# Fermitin family member 2 (FERMT2) in Oryctolagus cuniculus

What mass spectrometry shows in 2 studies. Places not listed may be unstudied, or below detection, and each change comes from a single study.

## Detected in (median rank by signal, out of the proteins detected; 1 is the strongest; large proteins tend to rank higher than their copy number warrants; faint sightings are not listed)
- heart left ventricle: rank 400 of 4300 (1 study)
- liver (Oryctolagus cuniculus with Rabbit haemorrhagic disease virus): rank 680 of 1200 (1 study)
- liver: rank 720 of 1100 (1 study)